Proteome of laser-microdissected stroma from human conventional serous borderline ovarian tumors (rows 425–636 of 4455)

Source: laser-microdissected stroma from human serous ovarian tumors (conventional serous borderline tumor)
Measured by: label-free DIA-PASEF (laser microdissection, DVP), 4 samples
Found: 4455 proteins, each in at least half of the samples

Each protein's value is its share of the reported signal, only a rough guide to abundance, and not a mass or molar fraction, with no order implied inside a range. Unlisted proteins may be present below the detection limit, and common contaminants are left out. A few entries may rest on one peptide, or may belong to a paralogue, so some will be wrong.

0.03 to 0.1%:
AK2
CAPZB
CAVIN1
CCT6A
CTNNA1
FUS
IER5
LAMP2
RPL30
SIPA1
SRI
STT3A

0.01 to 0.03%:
Ig-like domain-containing protein (A0A0G2JRQ6)
ABHD14B
ACADVL
ACP1
AHNAK
AK1
AKR1A1
ANP32B
AP2A1
AP2M1
APCS
APMAP
APOB
ARHGDIA
ARL6IP5
ARPC5
ASS1
ATP1A1
ATP2A2
ATP6V1A
AZGP1
AZU1
BSG
C1QB
C1QC
C1R
C4BPA
C5
CALU
CAND1
CAPS
CBR1
CCAR2
CCDC154
CCT2
CCT4
CCT8
CDK12
CIRBP
CLEC3B
CNDP2
CNN2
COL15A1
COPG1
CORO1B
COX5B
COX6C
CSE1L
CTSG
DARS1
DDAH2
DDX5
DYNC1H1
ECH1
EEF1B2
EIF4A3
EIF4B
EIF4G1
EIF5A
ELAVL1
EMD
EPB41L2
EPRS1
ERP44
ETFB
FAU
FBL
FHL2
FKBP10
FRMD4B
FTL
FUBP1
FXR2
GABARAPL1
GATD3
GLO1
GOT2
GSR
GSS
GSTA1
GSTO1
HADHA
HAS1
HDGF
HDLBP
HLA-A
HNRNPA0
HNRNPCL3/HNRNPCL1/HNRNPCL4
HNRNPF
HNRNPH1
HNRNPUL2
IGHV3-30/IGHV3-33/IGHV3-30-3/…
IGHV3-7
IGHV6-1
IGKV2-28/IGKV2D-28
IGKV3D-15
IGKV4-1
IGLV1-47
ILF3
IMPDH2
ITIH1
KHDRBS1
LANCL1
LMAN1
LMAN2
LRP1
LRPPRC
LTBP2
LTF
MAN1C1
MAPK1
MOGS
MYL12B/MYL12A
NAGK
NID2
NOC3L
NOP56
NPEPPS
NUCB1
ORM2
OTUB1
PA2G4
PABPC1
PAFAH1B1
PAFAH1B3
PCYOX1
PDIA6
PFKM
PGLS
PPP2R1A
PRAF2
PRKAR2B
PRMT1
PSAP
PSMA5
PSMB1
PSMB2
PSMB6
PSMC1
PSMD11
PTBP1
PTEN
PTGFRN
RAB14
RAB28
RAB7A
RABL3
RALY
RBM39
RCN1
RPL17
RPL18A
RPL22
RPL24
RPL3
RPL32
RPL35A
RPL36AL
RPL5
RPN2
RPS3A
RPS5
RUVBL2
S100A11
S100A8
SAMHD1
SCARB2
SEC22B
SEPTIN11
SEPTIN2
SEPTIN7
SEPTIN9
SERPIND1
SH2D3C
SHMT2
SLC25A3
SNRPB/SNRPN
SNRPD1
SNU13
SOD1
SOD2
SPTAN1
SRSF7
STMN1
STOM
SUB1
TAGLN
TFG
TMED4
TPM2
TRA2B
TSPAN8
TXN
TXNL1
U2AF1
UQCRC1
VAPA
VDAC2
VPS35
ZYX